## Drosophila melanogaster Inositol oxygenase (Miox)

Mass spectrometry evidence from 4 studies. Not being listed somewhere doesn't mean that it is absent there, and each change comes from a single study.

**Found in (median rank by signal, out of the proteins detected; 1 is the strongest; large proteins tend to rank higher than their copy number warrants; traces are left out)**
head — rank 1300 of 3800 (1 study)
larva — rank 2000 of 5100 (2 studies, 1600 to 2400)
prepupa — rank 3500 of 6900 (1 study)

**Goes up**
heterozygous atg2 mutation vs mtDNA mutator alone [whole third instar Drosophila melanogaster larvae]: 1.6× (n=4)

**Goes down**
Lsp2 knockdown vs control [Drosophila melanogaster prepupae]: 1.6× (n=6)

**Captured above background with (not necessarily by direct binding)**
anti-BRP immunoprecipitation vs IgG control [immunoprecipitates from synaptosome preparations of adult Drosophila melanogaster heads]: 7.5× (n=4)